Title: 60S ribosomal protein L27a (RGD1562402), Rattus norvegicus

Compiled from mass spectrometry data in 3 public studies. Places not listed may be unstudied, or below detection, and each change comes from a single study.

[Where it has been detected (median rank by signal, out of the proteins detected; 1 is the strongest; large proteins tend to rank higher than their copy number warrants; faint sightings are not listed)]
periodontal ligament	#260 of 600 (1 study)
R28 cells	#1300 of 4200 (1 study)
neurointermediate lobe of pituitary	#3100 of 7800 (1 study)